## RAB12, RAB12, member RAS onco family in Equus caballus

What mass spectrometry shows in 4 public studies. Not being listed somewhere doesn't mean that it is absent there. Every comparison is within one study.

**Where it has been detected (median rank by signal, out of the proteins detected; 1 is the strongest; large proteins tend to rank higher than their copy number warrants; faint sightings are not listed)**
- right ventricle  no. 1700 of 4600 (1 study)
- articular cartilage  no. 1400 of 3000 (1 study)
- left atrium  no. 1700 of 3800 (2 studies, 1600 to 1800)
- left ventricle  no. 1800 of 3600 (2 studies, 1400 to 2100)
- right atrium  no. 1800 of 3900 (2 studies, 1500 to 2100)
- superficial digital flexor tendon  no. 2300 of 4600 (1 study)
- deep digital flexor tendon  no. 2300 of 3900 (1 study)
- common digital extensor tendon  no. 2300 of 3800 (1 study)